Title: TG 15:0_17:0_18:1

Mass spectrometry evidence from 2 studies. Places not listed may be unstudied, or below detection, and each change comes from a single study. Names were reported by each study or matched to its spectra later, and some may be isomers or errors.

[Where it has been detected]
  whole body (Haemonchus contortus) — 1 study
  subcutaneous adipose tissue (Homo sapiens) — 1 study
  visceral adipose tissue (Homo sapiens) — 1 study

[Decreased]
  obese vs lean, visceral depot — visceral white adipose tissue pools from humans — 2.1-fold (n=3)